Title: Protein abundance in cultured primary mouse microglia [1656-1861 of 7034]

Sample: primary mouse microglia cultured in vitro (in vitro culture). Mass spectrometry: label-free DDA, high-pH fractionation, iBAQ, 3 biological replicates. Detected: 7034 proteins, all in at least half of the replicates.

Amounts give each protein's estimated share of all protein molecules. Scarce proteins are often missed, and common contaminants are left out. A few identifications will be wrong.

{"symbol": "Sec24c", "protein": "SEC24 homolog C, COPII coat complex component", "amount (ppm)": 42}
{"symbol": "Lzic", "protein": "Protein LZIC", "amount (ppm)": 42}
{"symbol": "Lpp", "protein": "Lipoma-preferred partner homolog", "amount (ppm)": 42}
{"symbol": "Lsm2", "protein": "U6 snRNA-associated Sm-like protein LSm2", "amount (ppm)": 42}
{"symbol": "Trex1", "protein": "Three-prime repair exonuclease 1", "amount (ppm)": 42}
{"symbol": "Aldh16a1", "protein": "Aldehyde dehydrogenase family 16 member A1", "amount (ppm)": 41}
{"symbol": "Flii", "protein": "Protein flightless-1 homolog", "amount (ppm)": 41}
{"symbol": "Dhrs4", "protein": "Dehydrogenase/reductase SDR family member 4", "amount (ppm)": 41}
{"symbol": "Eno2", "protein": "Gamma-enolase", "amount (ppm)": 41}
{"symbol": "Glmp", "protein": "Glycosylated lysosomal membrane protein", "amount (ppm)": 41}
{"symbol": "Dnaja1", "protein": "DnaJ homolog subfamily A member 1", "amount (ppm)": 41}
{"symbol": "Htatip2", "protein": "Protein HTATIP2", "amount (ppm)": 41}
{"symbol": "Rangap1", "protein": "Ran GTPase-activating protein 1", "amount (ppm)": 41}
{"symbol": "Tiprl", "protein": "TIP41-like protein", "amount (ppm)": 41}
{"symbol": "Srxn1", "protein": "Sulfiredoxin-1", "amount (ppm)": 41}
{"symbol": "Psme3", "protein": "Proteasome activator complex subunit 3", "amount (ppm)": 41}
{"symbol": "Nomo1", "protein": "BOS complex subunit NOMO1", "amount (ppm)": 41}
{"symbol": "Nmi", "protein": "N-myc-interactor", "amount (ppm)": 41}
{"symbol": "Mt2", "protein": "Metallothionein-2", "amount (ppm)": 41}
{"symbol": "Lrrc45", "protein": "Leucine-rich repeat-containing protein 45", "amount (ppm)": 41}
{"symbol": "Dock8", "protein": "Dedicator of cytokinesis protein 8", "amount (ppm)": 40}
{"symbol": "Plp2", "protein": "Proteolipid protein 2", "amount (ppm)": 40}
{"symbol": "Igbp1", "protein": "Immunoglobulin-binding protein 1", "amount (ppm)": 40}
{"symbol": "Slc12a9", "protein": "Solute carrier family 12 member 9", "amount (ppm)": 40}
{"symbol": "Hsph1", "protein": "Heat shock protein 105 kDa", "amount (ppm)": 40}
{"symbol": "Ndufb3", "protein": "NADH dehydrogenase [ubiquinone] 1 beta subcomplex subunit 3", "amount (ppm)": 40}
{"symbol": "Vps26c", "protein": "Vacuolar protein sorting-associated protein 26C", "amount (ppm)": 40}
{"symbol": "Tpm2", "protein": "Tropomyosin beta chain", "amount (ppm)": 40}
{"symbol": "Thop1", "protein": "Thimet oligopeptidase", "amount (ppm)": 40}
{"symbol": "Ctnnd1", "protein": "Catenin delta-1", "amount (ppm)": 40}
{"symbol": "Gfpt1", "protein": "Glutamine--fructose-6-phosphate aminotransferase [isomerizing] 1", "amount (ppm)": 40}
{"symbol": "Smarca5", "protein": "SWI/SNF-related matrix-associated actin-dependent regulator of chromatin subfamily A member 5", "amount (ppm)": 40}
{"symbol": "Fkbp15", "protein": "FK506-binding protein 15", "amount (ppm)": 40}
{"symbol": "Nfya", "protein": "Nuclear transcription factor Y subunit alpha", "amount (ppm)": 40}
{"symbol": "Gosr2", "protein": "Golgi SNAP receptor complex member 2", "amount (ppm)": 40}
{"symbol": "Ndufa10", "protein": "NADH dehydrogenase [ubiquinone] 1 alpha subcomplex subunit 10, mitochondrial", "amount (ppm)": 40}
{"symbol": "Romo1", "protein": "Reactive oxygen species modulator 1", "amount (ppm)": 40}
{"symbol": "Tap1", "protein": "Antigen peptide transporter 1", "amount (ppm)": 40}
{"symbol": "Pym1", "protein": "Partner of Y14 and mago", "amount (ppm)": 40}
{"symbol": "Lima1", "protein": "LIM domain and actin-binding protein 1", "amount (ppm)": 40}
{"symbol": "Gmppa", "protein": "Mannose-1-phosphate guanylyltransferase regulatory subunit alpha", "amount (ppm)": 40}
{"symbol": "Tlr7", "protein": "Toll-like receptor 7", "amount (ppm)": 40}
{"symbol": "Ppm1g", "protein": "Protein phosphatase 1G", "amount (ppm)": 40}
{"symbol": "Ifi35", "protein": "Interferon-induced 35 kDa protein homolog", "amount (ppm)": 40}
{"symbol": "Prkra", "protein": "Interferon-inducible double-stranded RNA-dependent protein kinase activator A", "amount (ppm)": 40}
{"symbol": "Dnajc13", "protein": "DnaJ heat shock protein family (Hsp40) member C13", "amount (ppm)": 40}
{"symbol": "Prcp", "protein": "Lysosomal Pro-X carboxypeptidase", "amount (ppm)": 40}
{"symbol": "Tm9sf4", "protein": "Transmembrane 9 superfamily member 4", "amount (ppm)": 39}
{"symbol": "Eif5", "protein": "Eukaryotic translation initiation factor 5", "amount (ppm)": 39}
{"symbol": "Tomm70", "protein": "Mitochondrial import receptor subunit TOM70", "amount (ppm)": 39}
{"symbol": "Hacd3", "protein": "Very-long-chain (3R)-3-hydroxyacyl-CoA dehydratase 3", "amount (ppm)": 39}
{"symbol": "Ppp5c", "protein": "Serine/threonine-protein phosphatase 5", "amount (ppm)": 39}
{"symbol": "Rela", "protein": "Transcription factor p65", "amount (ppm)": 39}
{"symbol": "Vps35l", "protein": "VPS35 endosomal protein-sorting factor-like", "amount (ppm)": 39}
{"symbol": "Ndufa5", "protein": "NADH dehydrogenase [ubiquinone] 1 alpha subcomplex subunit 5", "amount (ppm)": 39}
{"symbol": "Cfl2", "protein": "Cofilin-2", "amount (ppm)": 39}
{"symbol": "Rida", "protein": "2-iminobutanoate/2-iminopropanoate deaminase", "amount (ppm)": 39}
{"symbol": "Bud31", "protein": "Protein BUD31 homolog", "amount (ppm)": 39}
{"symbol": "Ctbp2", "protein": "C-terminal-binding protein 2", "amount (ppm)": 39}
{"symbol": "Ndufs7", "protein": "NADH dehydrogenase [ubiquinone] iron-sulfur protein 7, mitochondrial", "amount (ppm)": 39}
{"symbol": "Pxn", "protein": "Paxillin", "amount (ppm)": 39}
{"symbol": "Fasn", "protein": "Fatty acid synthase", "amount (ppm)": 39}
{"symbol": "Tax1bp3", "protein": "Tax1-binding protein 3", "amount (ppm)": 39}
{"symbol": "Ptrh2", "protein": "Peptidyl-tRNA hydrolase 2, mitochondrial", "amount (ppm)": 39}
{"symbol": "Limd2", "protein": "LIM domain-containing protein 2", "amount (ppm)": 39}
{"symbol": "Stt3b", "protein": "Dolichyl-diphosphooligosaccharide--protein glycosyltransferase subunit STT3B", "amount (ppm)": 39}
{"symbol": "Naa15", "protein": "N-alpha-acetyltransferase 15, NatA auxiliary subunit", "amount (ppm)": 39}
{"symbol": "Tom1", "protein": "Target of Myb1 membrane trafficking protein", "amount (ppm)": 39}
{"symbol": "Npepl1", "protein": "Probable aminopeptidase NPEPL1", "amount (ppm)": 38}
{"symbol": "Nutf2", "protein": "Nuclear transport factor 2", "amount (ppm)": 38}
{"symbol": "Sec11c", "protein": "Signal peptidase complex catalytic subunit SEC11C", "amount (ppm)": 38}
{"symbol": "Iars2", "protein": "Isoleucine--tRNA ligase, mitochondrial", "amount (ppm)": 38}
{"symbol": "Pspc1", "protein": "Paraspeckle component 1", "amount (ppm)": 38}
{"symbol": "Smpdl3a", "protein": "Cyclic GMP-AMP phosphodiesterase SMPDL3A", "amount (ppm)": 38}
{"symbol": "Mtco1", "protein": "Cytochrome c oxidase subunit 1", "amount (ppm)": 38}
{"symbol": "Tmbim6", "protein": "Bax inhibitor 1", "amount (ppm)": 38}
{"symbol": "Glg1", "protein": "Golgi apparatus protein 1", "amount (ppm)": 38}
{"symbol": "Cars1", "protein": "Cysteine--tRNA ligase, cytoplasmic", "amount (ppm)": 38}
{"symbol": "Rbm25", "protein": "RNA-binding protein 25", "amount (ppm)": 38}
{"symbol": "Osbpl9", "protein": "Oxysterol-binding protein-related protein 9", "amount (ppm)": 38}
{"symbol": "Enoph1", "protein": "Enolase-phosphatase E1", "amount (ppm)": 38}
{"symbol": "Sigmar1", "protein": "Sigma non-opioid intracellular receptor 1", "amount (ppm)": 38}
{"symbol": "Scfd1", "protein": "Sec1 family domain-containing protein 1", "amount (ppm)": 38}
{"symbol": "Smu1", "protein": "WD40 repeat-containing protein SMU1", "amount (ppm)": 38}
{"symbol": "Phpt1", "protein": "14 kDa phosphohistidine phosphatase", "amount (ppm)": 38}
{"symbol": "Wipf1", "protein": "WAS/WASL-interacting protein family member 1", "amount (ppm)": 38}
{"symbol": "Arfgap2", "protein": "ADP-ribosylation factor GTPase-activating protein 2", "amount (ppm)": 38}
{"symbol": "Pi4k2a", "protein": "Phosphatidylinositol 4-kinase type 2-alpha", "amount (ppm)": 38}
{"symbol": "Lrpprc", "protein": "Leucine-rich PPR motif-containing protein, mitochondrial", "amount (ppm)": 38}
{"symbol": "Rbx1", "protein": "E3 ubiquitin-protein ligase RBX1", "amount (ppm)": 38}
{"symbol": "Nudt3", "protein": "Diphosphoinositol polyphosphate phosphohydrolase 1", "amount (ppm)": 38}
{"symbol": "Sgta", "protein": "Small glutamine-rich tetratricopeptide repeat-containing protein alpha", "amount (ppm)": 38}
{"symbol": "Ppp1r14b", "protein": "Protein phosphatase 1 regulatory subunit 14B", "amount (ppm)": 38}
{"symbol": "Mtnd1", "protein": "NADH-ubiquinone oxidoreductase chain 1", "amount (ppm)": 38}
{"symbol": "Tial1", "protein": "Nucleolysin TIAR", "amount (ppm)": 38}
{"symbol": "Ltc4s", "protein": "Leukotriene C4 synthase", "amount (ppm)": 38}
{"symbol": "Akt1", "protein": "RAC-alpha serine/threonine-protein kinase", "amount (ppm)": 38}
{"symbol": "Csrp2", "protein": "Cysteine and glycine-rich protein 2", "amount (ppm)": 38}
{"symbol": "Msx1/Msx3/Msx2", "protein": "Homeobox protein MSX-1", "amount (ppm)": 38}
{"symbol": "Mix23", "protein": "Protein MIX23", "amount (ppm)": 37}
{"symbol": "Plaur", "protein": "Urokinase plasminogen activator surface receptor", "amount (ppm)": 37}
{"symbol": "Drg1", "protein": "Developmentally-regulated GTP-binding protein 1", "amount (ppm)": 37}
{"symbol": "Abracl", "protein": "Costars family protein ABRACL", "amount (ppm)": 37}
{"symbol": "Drap1", "protein": "Dr1-associated corepressor", "amount (ppm)": 37}
{"symbol": "Casp6", "protein": "Caspase-6", "amount (ppm)": 37}
{"symbol": "Idi1", "protein": "Isopentenyl-diphosphate Delta-isomerase 1", "amount (ppm)": 37}
{"symbol": "Cthrc1", "protein": "Collagen triple helix repeat-containing protein 1", "amount (ppm)": 37}
{"symbol": "Lin7c", "protein": "Protein lin-7 homolog C", "amount (ppm)": 37}
{"symbol": "Palld", "protein": "Palladin", "amount (ppm)": 37}
{"symbol": "Dctn6", "protein": "Dynactin subunit 6", "amount (ppm)": 37}
{"symbol": "Commd1", "protein": "COMM domain-containing protein 1", "amount (ppm)": 37}
{"symbol": "Cope", "protein": "Coatomer subunit epsilon", "amount (ppm)": 37}
{"symbol": "Tmem165", "protein": "Putative divalent cation/proton antiporter TMEM165", "amount (ppm)": 37}
{"symbol": "Trappc4", "protein": "Trafficking protein particle complex subunit 4", "amount (ppm)": 37}
{"symbol": "Hsdl1", "protein": "Inactive hydroxysteroid dehydrogenase-like protein 1", "amount (ppm)": 37}
{"symbol": "Dctn5", "protein": "Dynactin subunit 5", "amount (ppm)": 37}
{"symbol": "Abcf1", "protein": "ATP-binding cassette sub-family F member 1", "amount (ppm)": 37}
{"symbol": "Diaph2", "protein": "Protein diaphanous homolog 2", "amount (ppm)": 37}
{"symbol": "Ythdf3", "protein": "YTH domain-containing family protein 3", "amount (ppm)": 37}
{"symbol": "Arhgef7", "protein": "Rho guanine nucleotide exchange factor 7", "amount (ppm)": 37}
{"symbol": "Pin4", "protein": "Peptidyl-prolyl cis-trans isomerase NIMA-interacting 4", "amount (ppm)": 37}
{"symbol": "Fn1", "protein": "Fibronectin", "amount (ppm)": 37}
{"symbol": "Ddx39a", "protein": "ATP-dependent RNA helicase DDX39A", "amount (ppm)": 37}
{"symbol": "Ap3s1", "protein": "AP-3 complex subunit sigma-1", "amount (ppm)": 37}
{"symbol": "Gsta1/Gsta2", "protein": "Glutathione S-transferase A1", "amount (ppm)": 37}
{"symbol": "Atp13a1", "protein": "Endoplasmic reticulum transmembrane helix translocase", "amount (ppm)": 37}
{"symbol": "Trmt11", "protein": "tRNA (guanine(10)-N(2))-methyltransferase TRMT11", "amount (ppm)": 37}
{"symbol": "Cops3", "protein": "COP9 signalosome complex subunit 3", "amount (ppm)": 37}
{"symbol": "Myh14", "protein": "Myosin-14", "amount (ppm)": 36}
{"symbol": "Sdhd", "protein": "Succinate dehydrogenase [ubiquinone] cytochrome b small subunit, mitochondrial", "amount (ppm)": 36}
{"symbol": "Timm50", "protein": "Mitochondrial import inner membrane translocase subunit TIM50", "amount (ppm)": 36}
{"symbol": "Swap70", "protein": "Switch-associated protein 70", "amount (ppm)": 36}
{"symbol": "Snx17", "protein": "Sorting nexin-17", "amount (ppm)": 36}
{"symbol": "Rae1", "protein": "mRNA export factor", "amount (ppm)": 36}
{"symbol": "Ddx21", "protein": "Nucleolar RNA helicase 2", "amount (ppm)": 36}
{"symbol": "Gaa", "protein": "Lysosomal alpha-glucosidase", "amount (ppm)": 36}
{"symbol": "Dctn4", "protein": "Dynactin subunit 4", "amount (ppm)": 36}
{"symbol": "Myo18a", "protein": "Unconventional myosin-XVIIIa", "amount (ppm)": 36}
{"symbol": "Rnps1", "protein": "RNA-binding protein with serine-rich domain 1", "amount (ppm)": 36}
{"symbol": "Tollip", "protein": "Toll-interacting protein", "amount (ppm)": 36}
{"symbol": "Hspa1b", "protein": "Heat shock 70 kDa protein 1B", "amount (ppm)": 36}
{"symbol": "Vps4a", "protein": "Vacuolar protein sorting-associated protein 4A", "amount (ppm)": 36}
{"symbol": "Minpp1", "protein": "Multiple inositol polyphosphate phosphatase 1", "amount (ppm)": 36}
{"symbol": "Vps11", "protein": "Vacuolar protein sorting-associated protein 11 homolog", "amount (ppm)": 36}
{"symbol": "Aip", "protein": "AH receptor-interacting protein", "amount (ppm)": 36}
{"symbol": "Rnf213", "protein": "E3 ubiquitin-protein ligase RNF213", "amount (ppm)": 36}
{"symbol": "Washc1", "protein": "WASH complex subunit 1", "amount (ppm)": 36}
{"symbol": "Emc6", "protein": "ER membrane protein complex subunit 6", "amount (ppm)": 36}
{"symbol": "Tap2", "protein": "Antigen peptide transporter 2", "amount (ppm)": 36}
{"symbol": "Pdlim7", "protein": "PDZ and LIM domain protein 7", "amount (ppm)": 36}
{"symbol": "Ssbp1", "protein": "Single-stranded DNA-binding protein, mitochondrial", "amount (ppm)": 36}
{"symbol": "Golt1b", "protein": "Vesicle transport protein GOT1B", "amount (ppm)": 36}
{"symbol": "Copg2", "protein": "Coatomer subunit gamma-2", "amount (ppm)": 36}
{"symbol": "Maoa", "protein": "Amine oxidase [flavin-containing] A", "amount (ppm)": 36}
{"symbol": "Nae1", "protein": "NEDD8-activating enzyme E1 regulatory subunit", "amount (ppm)": 36}
{"symbol": "Myof", "protein": "Myoferlin", "amount (ppm)": 36}
{"symbol": "Cox7b", "protein": "Cytochrome c oxidase subunit 7B, mitochondrial", "amount (ppm)": 36}
{"symbol": "Gvin1", "protein": "Interferon-induced very large GTPase 1", "amount (ppm)": 36}
{"symbol": "Eif4g2", "protein": "Eukaryotic translation initiation factor 4 gamma 2", "amount (ppm)": 36}
{"symbol": "Vac14", "protein": "Protein VAC14 homolog", "amount (ppm)": 36}
{"symbol": "Arih1", "protein": "E3 ubiquitin-protein ligase ARIH1", "amount (ppm)": 36}
{"symbol": "Hnrnpdl", "protein": "Heterogeneous nuclear ribonucleoprotein D-like", "amount (ppm)": 36}
{"symbol": "Pfdn1", "protein": "Prefoldin subunit 1", "amount (ppm)": 36}
{"symbol": "Drg2", "protein": "Developmentally-regulated GTP-binding protein 2", "amount (ppm)": 35}
{"symbol": "Preb", "protein": "Guanine nucleotide-exchange factor SEC12", "amount (ppm)": 35}
{"symbol": "Pts", "protein": "6-pyruvoyl tetrahydrobiopterin synthase", "amount (ppm)": 35}
{"symbol": "Rps6ka3", "protein": "Ribosomal protein S6 kinase alpha-3", "amount (ppm)": 35}
{"symbol": "Ripk1", "protein": "Receptor-interacting serine/threonine-protein kinase 1", "amount (ppm)": 35}
{"symbol": "Gmps", "protein": "GMP synthase [glutamine-hydrolyzing]", "amount (ppm)": 35}
{"symbol": "Ppp1r12a", "protein": "Protein phosphatase 1 regulatory subunit 12A", "amount (ppm)": 35}
{"symbol": "Serf2", "protein": "Small EDRK-rich factor 2", "amount (ppm)": 35}
{"symbol": "Mgst3", "protein": "Glutathione S-transferase 3, mitochondrial", "amount (ppm)": 35}
{"symbol": "Cyb5a", "protein": "Cytochrome b5", "amount (ppm)": 35}
{"symbol": "Pdcl3", "protein": "Phosducin-like protein 3", "amount (ppm)": 35}
{"symbol": "Ilvbl", "protein": "2-hydroxyacyl-CoA lyase 2", "amount (ppm)": 35}
{"symbol": "Coasy", "protein": "Bifunctional coenzyme A synthase", "amount (ppm)": 35}
{"symbol": "Kras", "protein": "GTPase KRas", "amount (ppm)": 35}
{"symbol": "Hsd17b8", "protein": "(3R)-3-hydroxyacyl-CoA dehydrogenase", "amount (ppm)": 35}
{"symbol": "Nhlrc3", "protein": "NHL repeat-containing protein 3", "amount (ppm)": 35}
{"symbol": "Gpd2", "protein": "Glycerol-3-phosphate dehydrogenase, mitochondrial", "amount (ppm)": 35}
{"symbol": "Sap18", "protein": "Histone deacetylase complex subunit SAP18", "amount (ppm)": 35}
{"symbol": "Tnpo1", "protein": "Transportin-1", "amount (ppm)": 35}
{"symbol": "Rsl1d1", "protein": "Ribosomal L1 domain-containing protein 1", "amount (ppm)": 35}
{"symbol": "Gnpda2", "protein": "Glucosamine-6-phosphate deaminase 2", "amount (ppm)": 35}
{"symbol": "Myo5a", "protein": "Unconventional myosin-Va", "amount (ppm)": 35}
{"symbol": "Afg2a", "protein": "ATPase family gene 2 protein homolog A", "amount (ppm)": 34}
{"symbol": "Srrt", "protein": "Serrate RNA effector molecule homolog", "amount (ppm)": 34}
{"symbol": "Slc30a7", "protein": "Zinc transporter 7", "amount (ppm)": 34}
{"symbol": "Nit1", "protein": "Deaminated glutathione amidase", "amount (ppm)": 34}
{"symbol": "Vrk1", "protein": "Serine/threonine-protein kinase VRK1", "amount (ppm)": 34}
{"symbol": "Rexo2", "protein": "Oligoribonuclease, mitochondrial", "amount (ppm)": 34}
{"symbol": "Pccb", "protein": "Propionyl-CoA carboxylase beta chain, mitochondrial", "amount (ppm)": 34}
{"symbol": "Hagh", "protein": "Hydroxyacylglutathione hydrolase, mitochondrial", "amount (ppm)": 34}
{"symbol": "Tifa", "protein": "TRAF-interacting protein with FHA domain-containing protein A", "amount (ppm)": 34}
{"symbol": "Sptan1", "protein": "Spectrin alpha chain, non-erythrocytic 1", "amount (ppm)": 34}
{"symbol": "Acyp1", "protein": "Acylphosphatase-1", "amount (ppm)": 34}
{"symbol": "Bet1", "protein": "BET1 homolog", "amount (ppm)": 34}
{"symbol": "Lypla2", "protein": "Acyl-protein thioesterase 2", "amount (ppm)": 34}
{"symbol": "Ssrp1", "protein": "FACT complex subunit SSRP1", "amount (ppm)": 34}
{"symbol": "Tmem254", "protein": "Transmembrane protein 254", "amount (ppm)": 34}
{"symbol": "Sec23a", "protein": "Protein transport protein Sec23A", "amount (ppm)": 34}
{"symbol": "Icam1", "protein": "Intercellular adhesion molecule 1", "amount (ppm)": 34}
{"symbol": "Rbm39", "protein": "RNA-binding protein 39", "amount (ppm)": 34}
{"symbol": "Xdh", "protein": "Xanthine dehydrogenase/oxidase", "amount (ppm)": 34}
{"symbol": "Fhod1", "protein": "FH1/FH2 domain-containing protein 1", "amount (ppm)": 34}
{"symbol": "Dhrs7b", "protein": "Dehydrogenase/reductase SDR family member 7B", "amount (ppm)": 34}